**Pseudomonas aeruginosa PA14_32790 (Filamentous haemagglutinin FhaB/tRNA nuclease CdiA-like TPS domain-containing protein)**

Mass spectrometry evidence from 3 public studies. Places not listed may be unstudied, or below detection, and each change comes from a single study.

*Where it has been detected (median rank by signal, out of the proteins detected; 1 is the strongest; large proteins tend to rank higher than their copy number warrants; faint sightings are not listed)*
pellicle biofilm  rank 1100 of 1800 (1 study)
cultured cells  rank 2300 of 3600 (2 studies, 1700 to 2800)

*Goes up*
Pseudomonas aeruginosa UCBPP-PA14 cells in MOPS minimal medium | nutrient-replete growth vs 48 h nitrogen starvation | 11-fold (n=4)